== PF3D7_0831300 Plasmodium RESA N-terminal domain-containing protein in Plasmodium falciparum [C0H4Z6] ==

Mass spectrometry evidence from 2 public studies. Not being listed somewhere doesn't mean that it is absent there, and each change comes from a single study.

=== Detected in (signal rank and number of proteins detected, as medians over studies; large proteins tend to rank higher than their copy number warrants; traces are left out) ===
cultured cells [rank 240 of 4100 (1 study)]
gametocytes [rank 390 of 4300 (1 study)]
stage V gametocytes [rank 1000 of 2300 (1 study)]

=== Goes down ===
DPL deletion vs wild type, day 6 [Plasmodium falciparum IGP2 gametocytes in cultured human red blood cells]: 1.5× (n=4)